Title: TMEM9 (Proton-transporting V-type ATPase complex assembly regulator TMEM9), Homo sapiens [Q9P0T7]

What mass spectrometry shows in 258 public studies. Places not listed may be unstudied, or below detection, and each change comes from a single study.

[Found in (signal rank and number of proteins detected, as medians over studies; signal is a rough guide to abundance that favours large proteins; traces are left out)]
* IMR-90 cells: #1600 of 7500 (1 study)
* VCaP cells: #1700 of 7100 (1 study)
* HEL cells: #1600 of 5500 (1 study)
* BT-549 cells: #2100 of 7000 (1 study)
* EBC-1 cells: #2200 of 7100 (1 study)
* Flp-In T-REx 293 cells: #2800 of 8300 (1 study)
* QBI-293 cells: #2600 of 7000 (1 study)
* perirhinal cortex: #2300 of 4900 (1 study)
* valve interstitial cells: #2900 of 7600 (1 study)
* LNCaP AI cells: #2700 of 6700 (1 study)
* PC-3 cells: #2800 of 6900 (5 studies, 1800 to 3900)
* DAOY cells: #2800 of 7000 (1 study)
* trophectoderm-like cells: #3200 of 8600 (1 study)
* brain: #2800 of 6300 (1 study)
* jejunal enteroids: #3000 of 6700 (1 study)
* telencephalic organoids: #2800 of 5900 (1 study)
* iPSC-derived cardiomyocytes: #3400 of 8500 (2 studies, 3000 to 3800)
* HEL92.1.7 cells: #2800 of 5800 (1 study)
* hESC-derived organoids: #3100 of 7200 (1 study)
* induced hepatocytes: #2800 of 5900 (1 study)
* hippocampus: #2700 of 5300 (1 study)
* HK-2 cells: #2500 of 4600 (2 studies, 2100 to 3000)
* iPSC-derived midbrain dopaminergic neurons: #3100 of 6800 (2 studies)
* HEK293 cells: #3200 of 7100 (30 studies, middle half 2700 to 4000)
* K562 cells: #3200 of 7100 (10 studies, middle half 2600 to 4000)
* umbilical vein endothelial cells: #2900 of 5900 (2 studies, 2500 to 3400)
* NT2 cells: #3000 of 6100 (2 studies, 1500 to 4500)
* CA1 region of hippocampus: #2800 of 5300 (1 study)
* SH-SY5Y cells: #3600 of 8400 (5 studies, 3300 to 5800)
* midbrain organoids: #3100 of 6300 (1 study)
* LPS141 cells: #3200 of 6600 (1 study)
* MCF7 cells: #3300 of 7200 (9 studies, middle half 2700 to 4300)
* RKO cells: #3400 of 7300 (3 studies, 3100 to 3600)
* iPSC-derived cardiac cells: #3300 of 6800 (1 study)
* lentoid bodies: #3800 of 8700 (1 study)
* T47D cells: #3400 of 6900 (1 study)
* differentiated neural progenitor cells: #3200 of 5900 (1 study)
* NCI-H2030 cells: #3300 of 6200 (1 study)
* HAP1 cells: #3600 of 7100 (6 studies, 2900 to 5000)
* SK-OV-3 cells: #2700 of 3900 (1 study)
* hippocampal graft (Homo sapiens with Mus musculus): #3800 of 7600 (1 study)
* prostate cancer cells: #4000 of 8400 (2 studies, 3500 to 4400)
* colon organoids: #3800 of 7500 (1 study)
* entorhinal cortex: #3000 of 4800 (1 study)
* HT-1080 cells: #4100 of 8900 (1 study)
* vertebra bone marrow: #3200 of 5400 (1 study)
* LNCaP cells: #3500 of 6400 (2 studies, 2700 to 4400)
* A431 cells: #3900 of 7900 (1 study)
* RH36 cells: #2900 of 4300 (1 study)
* stem cell-derived islets: #3000 of 4700 (1 study)
* RD cells: #3900 of 7700 (2 studies, 2500 to 5300)
* MIA PaCa-2 cells: #3200 of 5200 (2 studies, 2900 to 3400)
* UT-7 cells: #3400 of 5900 (1 study)
* hepatocytes: #3200 of 5100 (1 study)
* proximal tubular epithelial cells: #3600 of 6400 (1 study)
* A549-ACE2 cells: #3400 of 5700 (1 study)
* MDA-MB-231 cells: #3700 of 6700 (6 studies, 2400 to 6100)
* SK-MEL-147 cells: #4100 of 8000 (1 study)
* hepatic stellate cells: #3700 of 6400 (1 study)
* SW480 cells: #3700 of 6500 (3 studies, 3500 to 5000)
* induced neurons: #4300 of 8700 (2 studies, 3600 to 4900)
* pelvis bone marrow: #3400 of 5500 (1 study)
* A549-ACE2 cells (Homo sapiens with Severe acute respiratory syndrome coronavirus 2): #3500 of 5700 (1 study)
* SET-2 cells: #3600 of 5900 (1 study)
* SK-MEL-2 cells: #3800 of 6600 (1 study)
* CD4+ T cells: #4100 of 7700 (1 study)
* Ewing sarcoma cells: #4000 of 7300 (1 study)
* A549-ACE2 cells (Homo sapiens with Severe acute respiratory syndrome-related coronavirus): #3600 of 5700 (1 study)
* iPSC-derived dopaminergic neurons: #4400 of 8800 (1 study)
* liver sinusoidal endothelial cells: #3900 of 6800 (1 study)
* WM239A cells: #4000 of 7200 (1 study)
* MelJuSo cells: #3900 of 6700 (1 study)
* A549 cells: #4000 of 7000 (8 studies, middle half 3500 to 5000)
* HCT116 cells: #4200 of 7600 (6 studies, 3100 to 5400)
* U2OS cells: #4300 of 7700 (4 studies, 3200 to 6200)
* AGS cells: #3500 of 5300 (3 studies, 3400 to 4100)
* HEK293T cells: #3900 of 6300 (17 studies, middle half 3100 to 4200)
* lung adenocarcinoma cells: #4100 of 7100 (2 studies, 3400 to 4900)
* peripheral blood mononuclear cells: #3900 of 6300 (1 study)
* HepG2 cells: #4400 of 7800 (5 studies, 3600 to 5400)
* Calu-3 cells: #4300 of 7400 (2 studies, 4000 to 4600)
* 22Rv1 cells: #3800 of 5800 (4 studies, 1900 to 4300)
* vertebra: #3800 of 5700 (1 study)
* KBM-7 cells: #4400 of 7500 (1 study)
* gastric cancer cell lines: #4400 of 7500 (1 study)
* iPSC-derived neurons: #4400 of 7500 (2 studies, 3600 to 5200)
* OV231 cells: #4300 of 7200 (1 study)
* MCF10A cells: #4600 of 8300 (2 studies, 3400 to 5800)
* D283 Med cells: #5000 of 9600 (1 study)
* GAMG cells: #4400 of 7400 (1 study)
* Caco-2 cells (Homo sapiens with Severe acute respiratory syndrome coronavirus 2): #4400 of 7400 (1 study)
* stem cell-derived cerebral organoids: #3800 of 5600 (1 study)
* double-positive cells: #3900 of 5800 (1 study)
* iPSC-derived myoblasts: #3900 of 5700 (1 study)
* neurons: #3900 of 5800 (1 study)
* Jurkat cells: #4600 of 7900 (4 studies, 2900 to 6100)
* Calu-3 cells (Homo sapiens with Severe acute respiratory syndrome coronavirus 2): #4500 of 7500 (2 studies, 4300 to 4800)
* OECM-1 cells: #4300 of 6700 (1 study)
* embryoid bodies: #5100 of 9500 (1 study)
* Hs 578T cells: #4000 of 5800 (1 study)
* Huh7 cells: #4700 of 7900 (6 studies, 2200 to 6800)
* iPSC-derived retinal pigment epithelium: #4600 of 7600 (1 study)
* SKM-1 cells: #4100 of 6000 (1 study)
* Ishikawa cells: #4400 of 6800 (1 study)
* Caco-2 cells: #4600 of 7400 (1 study)
* SEM cells: #4900 of 8100 (1 study)
* melanoma cells: #4700 of 7400 (1 study)
* GP2d cells: #4300 of 6200 (1 study)
* prefrontal cortex: #5000 of 8500 (1 study)
* Huh7 cells (Homo sapiens with Severe acute respiratory syndrome coronavirus 2): #4700 of 7600 (1 study)
* NCI-H1975 cells: #4800 of 7900 (1 study)
* BLM cells: #4800 of 7700 (1 study)
* white matter: #4600 of 6900 (1 study)
* embryonic stem cells: #4900 of 7900 (2 studies, 4700 to 5100)
* LS180 cells: #5700 of 11000 (1 study)
* induced pluripotent stem cells: #4900 of 7800 (7 studies, 3100 to 5400)
* N/TERT-1 keratinocytes: #4600 of 6900 (1 study)
* 1321N1 cells: #5800 of 11000 (1 study)
* U-937 cells: #4500 of 6500 (2 studies, 4000 to 5100)
* HaCaT cells: #5100 of 8400 (1 study)
* kidney tubulointerstitium: #4600 of 6800 (1 study)
* aortic endothelial cells: #5300 of 8600 (1 study)
* U-87 MG cells: #4900 of 7400 (1 study)
* cultured cancer cells: #5200 of 8300 (1 study)
* GSC456 glioblastoma stem cells: #4800 of 7000 (1 study)
* HUVEC: #5300 of 8500 (1 study)
* breast tumor: #4700 of 6700 (1 study)
* A549 cells (Homo sapiens with Influenza A virus): #5300 of 8600 (1 study)
* T-REx-293 cells: #5400 of 8900 (1 study)
* 293T cells (Homo sapiens with Severe acute respiratory syndrome coronavirus 2): #5000 of 7600 (1 study)
* SK-MEL-28 cells: #6000 of 11000 (1 study)
* 293T cells: #5000 of 7600 (1 study)
* T-ALL cells: #5000 of 7500 (1 study)
* A375 cells: #5200 of 8000 (3 studies, 3500 to 6200)
* liver endothelial cells: #5400 of 8400 (1 study)
* blood outgrowth endothelial cells: #5400 of 8300 (1 study)
* lymphoma cell lines: #5700 of 9100 (1 study)
* cardiac endothelial cells: #5500 of 8400 (1 study)
* Merkel cell carcinoma xenograft tumor (Homo sapiens with Mus musculus): #6200 of 11000 (1 study)
* SW620 cells: #5400 of 7900 (1 study)
* MEL202 R625G-DEG cells: #5400 of 7900 (1 study)
* foreskin fibroblasts: #5700 of 8800 (1 study)
* brain endothelial cells: #5600 of 8500 (1 study)
* OPM-2 cells: #5500 of 8100 (1 study)
* PANC-1 cells: #5600 of 8200 (2 studies, 5200 to 5900)
* lung endothelial cells: #5800 of 8500 (1 study)
* endothelial colony forming cells: #5800 of 8300 (1 study)
* ovarian tumor: #6100 of 8900 (1 study)
* MDA-MB-468 cells: #7100 of 11000 (1 study)

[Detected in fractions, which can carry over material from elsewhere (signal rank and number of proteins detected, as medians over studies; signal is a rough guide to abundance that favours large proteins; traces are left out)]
* NBL-S cells, plasma membrane: #460 of 4800 (1 study)
* ARPE-19 cells, late endosomes: #360 of 2400 (1 study)
* SH-SY5Y cells, plasma membrane: #590 of 4600 (1 study)
* HEK293T cells, lysosomes: #450 of 2700 (1 study)
* KU812 cells, RNA-binding proteome: #330 of 1400 (1 study)
* IMR-5 cells, plasma membrane: #650 of 4500 (1 study)
* IMR-90 cells, insoluble fraction: #870 of 7300 (1 study)
* A549 cells, late endosomes (Homo sapiens with Influenza A virus): #940 of 7200 (1 study)
* ARPE-19 cells, extracellular vesicles: #460 of 1700 (1 study)
* HEK293T cells, REEP5-positive ER membrane vesicles: #710 of 3700 (1 study)
* SK-N-BE(2)-C cells, plasma membrane: #870 of 4900 (1 study)
* HEK293T cells, extracellular vesicles: #630 of 2500 (1 study)
* K562 cells, mitochondria insoluble fraction: #670 of 2700 (1 study)
* rhabdomyosarcoma cells, membranes: #900 of 4500 (1 study)
* ARPE-19 cells, early endosomes: #700 of 2600 (1 study)
* NLF cells, plasma membrane: #920 of 4300 (1 study)
* NB-EBC1 cells, plasma membrane: #1000 of 5000 (1 study)
* IMR-90 cells, soluble fraction: #1300 of 7100 (1 study)
* NGP cells, plasma membrane: #1200 of 5500 (1 study)
* induced pluripotent stem cells, mitochondria-enriched membranes: #940 of 3300 (1 study)
* SHEP21N cells, membranes: #940 of 3200 (1 study)
* neuroblastoma xenograft, plasma membrane: #1100 of 4300 (1 study)
* A549 cells, early endosomes (Homo sapiens with Influenza A virus): #1700 of 7400 (1 study)
* HEK293T cells, microsomes: #1600 of 5600 (1 study)

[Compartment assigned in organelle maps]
* nuclear outer membrane-endoplasmic reticulum membrane network (UniProt gives lysosome and late endosome membrane): HEK293 cells
* Golgi apparatus, including endosome and lysosome: NCI-H322 cells
* plasma membrane (UniProt gives lysosome and late endosome membrane): THP-1 cells

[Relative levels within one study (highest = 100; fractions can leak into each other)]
* autonomic ganglia cancer cell lines 100, biliary tract cancer cell lines 61, soft tissue cancer cell lines 59, thyroid cancer cells 49, down to haematopoietic and lymphoid cancer cell lines 19
* BT-549 cells 100, HCC1569 cells 49, HCC1187 cells 45, HCC70 cells 42, down to SK-BR-3 cells 28
* BT-549 cells 100, HCC1937 cells 53, HCC1599 cells 49, HCC2157 cells 47, down to MDA-MB-231 cells 28
* embryoid bodies 100, embryonic stem cells 68, foreskin fibroblasts 50
* HEL92.1.7 cells 100, UT-7 cells 65, SET-2 cells 60, SKM-1 cells 44, down to OCI-AML3 cells 16
* SK-N-AS cells 100, HEK293T cells 81, Jurkat cells 33, CAL-33 cells 28
* PLC/PRF/5 cells 100, HuH-6 cells 50, Huh7 cells 48, PH5CH hepatocytes 40, down to HuH-1 cells 9
* K562 cells 100, MCF7 cells 93, A431 cells 81, SK-MEL-147 cells 72, down to Jurkat cells 42
* PLC/PRF/5 cells 100, Huh-6 cells 50, Huh7 cells 48, PH5CH cells 39, down to HuH-1 cells 9
* fractions of HEK293T cells: REEP5-positive ER membrane vesicles 100, microsomes 18, whole 5
* fractions of HEK293T cells: SEC61b-positive ER membrane vesicles 100, microsomes 42, whole 12
* fractions of MDA-MB-231 cells: small extracellular vesicles 100, blebbisomes 49, motile vesicles 16

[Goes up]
* human 22Rv1 prostate cancer cells vs human RWPE-1 benign prostate epithelial cells | 22Rv1 prostate cancer cells vs benign RWPE-1 cells, both in MEM | 1.7× (n=3)
* primary human brain astrocytes cultured from healthy cortical tissue | HIV-1 and SARS-CoV-2 co-infection vs mock | 1.4× (n=3)
* 10-week cortical organoids differentiated from human induced pluripotent stem cells vs human induced pluripotent stem cells (UCLiOO017-A-1 line) | cortical organoids (IDMA medium) vs undifferentiated iPSCs | 3.1× (n=3)
* 10-week cortical organoids differentiated from human induced pluripotent stem cells vs human induced pluripotent stem cells (UCLiOO017-A-1 line) | cortical organoids (BrainPhys medium) vs undifferentiated iPSCs | 3.5× (n=3)
* cultured human cells (FamC set) | Torin plus ATR inhibitor vs Torin alone | 1.3× (n=4)
* normal human dermal fibroblasts cultured in vitro | conversion into adipocyte-like cells vs non-converted fibroblasts | 2.1× (n=6)
* embryoid bodies differentiated from human HS980 embryonic stem cells vs human HS980 embryonic stem cells | embryoid body differentiation vs undifferentiated stem cells | 1.5× (n=3)
* human HCC827 lung adenocarcinoma cells | gefitinib-resistant HCC827/GR vs parental HCC827 | 2.8× (n=3)
* extracellular vesicles from human HEK-293T cells | TSPAN3 overexpression vs CD63 overexpression | 2.1× (n=3)
* lysosomes purified from human HEK293T cells | LYSET knockout vs wild type | 2.9× (n=3)
* human HFFF-TERT fibroblasts, cell-surface glycoprotein enrichment | vaccinia virus infection (18 h) vs mock | 2.2× (n=2)
* human HMC3 microglial cells | Torin2 (24 h) vs DMSO | 2.2× (n=3)
* human hiPSC-derived Ngn2-induced neurons vs human hiPSCs | Ngn2-induced neurons (18 days) vs hiPSCs | 1.9× (n=2)
* human iPSC-derived cells carrying doxycycline-inducible NGN2, cultured feeder-free | day 14 of neuronal induction vs undifferentiated iPSCs | 1.6× (n=3)
* human Ff-I01 iPSCs differentiated into hepatocyte-like cells in 2D culture | day 7 of differentiation vs day 0 iPSCs | 1.5× (n=3)
* human Ff-I01 iPSCs differentiated into hepatocyte-like cells in 2D culture | day 11 of differentiation vs day 0 iPSCs | 1.6× (n=3)
* human Ff-I01 iPSCs differentiated into hepatocyte-like cells in 2D culture | day 13 of differentiation vs day 0 iPSCs | 1.9× (n=3)
* lysosomes isolated by Lyso-IP from human K562 CRISPRi cells (total lysosomal extract) | MYLIP knockdown vs non-targeting control | 1.3× (n=3)
* immortalized human KM155C25 skeletal muscle satellite cells | differentiation day 1 (24 h) vs proliferating myoblasts (day -1) | 1.3× (n=3)
* immortalized human KM155C25 skeletal muscle satellite cells | differentiation day 2 (48 h) vs proliferating myoblasts (day -1) | 1.3× (n=3)
* immortalized human KM155C25 skeletal muscle satellite cells | differentiation day 3 (72 h) vs proliferating myoblasts (day -1) | 1.5× (n=3)
* immortalized human KM155C25 skeletal muscle satellite cells | differentiation day 4 (96 h) vs proliferating myoblasts (day -1) | 1.6× (n=3)
* human LNCaP prostate cancer cells vs human RWPE-1 benign prostate epithelial cells | LNCaP prostate cancer cells vs benign RWPE-1 cells, both in MEM | 1.6× (n=3)
* human LUHMES cells differentiated towards neurons in culture | day 15 of differentiation vs day 0, wild type | 2× (n=3)
* human PANC-1 pancreatic cancer cells | PRLX-93936 (500 nM, 10 h) vs DMSO | 1.9× (n=3)
* human PANC-1 pancreatic cancer cells | RMC-7977 (168 h) vs DMSO | 1.7× (n=3)
* pancreatic cells differentiated in vitro from human embryonic stem cell line HUES8 | day 59 duct-like organoids vs day 13 pancreatic progenitors | 1.5× (n=3)
* human PC3 prostate cancer cells vs human RWPE-1 benign prostate epithelial cells | PC3 prostate cancer cells vs benign RWPE-1 cells, both in MEM | 2.3× (n=3)
* human SH-SY5Y neuroblastoma cells | differentiated vs undifferentiated, wild type | 1.5× (n=3)
* human SH-SY5Y neuroblastoma cells | differentiation for 10 days vs undifferentiated, wild type | 1.6× (n=3)

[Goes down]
* human 22Rv1 prostate cancer cells | PeS-9 (4 µM, 48 h) vs DMSO vehicle | 2.7× (n=3)
* human A375 melanoma cells | riboflavin-deficient vs 1 µM riboflavin medium, 144 h | 1.5× (n=5)
* extracellular vesicles isolated from human amniotic fluid | term vs second trimester gestation | 3.5× (n=6)
* human Calu-3 cells | SARS-CoV-2 infection (24 h) vs mock | 1.7× (n=3)
* differentiated epithelial cells of human colon organoids grown in vitro vs stem cells of human colon organoids grown in vitro | differentiated cells vs stem cells | 1.6× (n=3)
* human HEK293 cells | BI03058451 (1 µM, 24 h) vs DMSO | 1.5× (n=3)
* human HEK293 cells | cycloheximide (100 µg/ml, 24 h) vs DMSO | 1.4× (n=3)
* human HEK293 cells | CC-885 (1 µM, 24 h) vs DMSO | 1.5× (n=3)
* extracellular vesicles from human HEK-293T cells | TSPAN2 overexpression vs CD63 overexpression | 24× (n=3)
* immature hepatocytes (day 16 of differentiation) derived from human embryonic stem cells | HNF4A DNA-binding domain deletion vs wild type, at day 16 | 1.7× (n=4)
* human HepG2 hepatoma cells | acetaminophen vs DMSO vehicle | 1.6× (n=3)
* human HMC3 microglial cells | narciclasine (24 h) vs DMSO | 1.7× (n=3)
* NP-40-insoluble fraction of human IMR90 lung fibroblasts | replicative senescent vs proliferative, both ATP-supplemented | 1.6× (n=4)
* human KOLF2.1J iPSCs differentiated into neurons in culture | day 3 of neuronal differentiation vs undifferentiated iPSCs | 2.8× (n=5)
* human KOLF2.1J iPSCs differentiated into neurons in culture | day 7 of neuronal differentiation vs undifferentiated iPSCs | 2.4× (n=5)
* human jejunal enteroids derived from adult stem cells | apical-out suspension culture vs Matrigel culture, both in differentiation medium for 6 days | 7.2× (n=4)
* human K029A melanoma cells | chronic BRAF-inhibitor resistant vs parental, both DMSO-treated | 1.6× (n=3)
* human PaTu-8902 pancreatic cancer cells | 5 uM brequinar (7 days) vs DMSO | 1.3× (n=3)
* human SW620 colorectal adenocarcinoma cells vs human SW480 colorectal adenocarcinoma cells | SW620 vs SW480 cells | 1.4× (n=3)
* human UM-Chor1 chordoma cells expressing Cas9 | TBXT-inhibiting DARPin D4 vs control DARPin E3_5, both with IGFBP3 knockout | 2× (n=3)
* human WI-38 fibroblast cells | aging vs control | 1.9×

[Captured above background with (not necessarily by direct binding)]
* streptavidin pull-downs of biotinylated proteins from human cells expressing TurboID constructs | TurboID-KCNK3 pull-down vs YFP or empty-vector control | quantified only in TurboID-KCNK3 (n=4)
* anti-FLAG pull-downs from human HEK293 cells | FLAG-ACAD11 pull-down vs empty vector control pull-down | 2.8× (n=5)
* streptavidin pull-downs of biotinylated proteins from human HEK293 cells | TurboID-CFTR WT pull-down vs non-transfected cells | quantified only in TurboID-CFTR WT (n=4)
* anti-Drp1 nanotrap and GFP-Trap pull-downs from soluble lysates of human HEK293 cells | Drp1 nanotrap D63 pull-down vs GFP-Trap control | 2.8× (n=3)
* anti-Drp1 nanotrap and GFP-Trap pull-downs from soluble lysates of human HEK293 cells | Drp1 nanotrap D7 pull-down vs GFP-Trap control | 2.2× (n=3)
* GFP-Trap pull-downs from human HEK293 cells overexpressing EGFP-tagged constructs | EGFP-MAST1 truncation mast27 pull-down vs EGFP alone | quantified only in MAST1 trunc 27 (n=3)
* GFP-Trap pull-downs from human HEK293 cells overexpressing EGFP-tagged constructs | EGFP-MAST1 truncation mast116 pull-down vs EGFP alone | quantified only in MAST1 trunc 116 (n=3)
* GFP-Trap pull-downs from human HEK293 cells overexpressing EGFP-tagged constructs | EGFP-MAST1 truncation mast168 pull-down vs EGFP alone | quantified only in MAST1 trunc 168 (n=3)
* lysosome immunoprecipitations from human 293T cells expressing tagged TMEM192 | TMEM192-3xHA vs TMEM192-2xFLAG IP, in TECPR2 mutant cells | quantified only in MUT HA LysoIP (n=4)
* cell surface of human 293T cells | biotinylated glycoproteins vs non-biotinylated background, TECPR2 mutant cells | quantified only in MUT surface (n=4)
* streptavidin pull-downs from ER membrane fractions of human HEK293T cells treated with oleic acid | TurboID-TMEM120A vs TurboID-NES | quantified only in TMEM120A (n=3)
* streptavidin pull-downs from patient-derived glioblastoma culture U3047MG | endocytosed biotinylated capture vs control capture, hypoxia | quantified only in Endocytosed hypoxia (n=3)
* anti-HA pull-downs from human renal proximal tubule epithelial cells with CLCN5 deleted | HA-tagged wild-type ClC-5 pull-down vs control pull-down | 3.1× (n=3)

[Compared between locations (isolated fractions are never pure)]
* Homo sapiens A549 cells | late vs early endosomes, infected without amphotericin B | 2.2× higher (n=3)
* Homo sapiens HEK293F cells | nuclear fraction vs cytoplasmic fraction | quantified only in cytoplasm input (n=4)
* human HEK293T cells expressing cleavable epitope-tagged REEP5 | microsomes vs cell lysate | 3.1× higher (n=3)
* human HEK293T cells expressing cleavable epitope-tagged SEC61b | microsomes vs cell lysate | 3× higher (n=3)
* extracellular vesicles from human MDA-MB-231 breast cancer cells | MoVes vs small EVs | 5.9× lower (n=3)
* Homo sapiens | PC3 vs 22RV1 cells, both vehicle controls in full medium | 2.3× higher (n=2)

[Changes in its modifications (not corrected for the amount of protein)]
* S137 phosphorylation (Q9P0T7): washed blood platelets from healthy adult volunteers | CRP-XL (10 µg/ml, 5 min) vs resting | 1.4× higher (n=5)
* S137 phosphorylation (Q9P0T7): human cardiac myocytes (HCM) in culture | 10% serum (10 min) vs untreated | 1.7× lower (n=4)
* S137 phosphorylation (Q9P0T7): human HaCaT cells | 10% serum (10 min) vs untreated | 1.8× higher (n=4)
* S137 phosphorylation (Q9P0T7): human ML-1 cells | 10% serum (10 min) vs untreated | 1.6× lower (n=4)
* S137 phosphorylation (Q9P0T7): human pluripotent stem cells differentiating into cerebral organoids | 8 days vs 0 min of differentiation | 1.3× higher (n=4)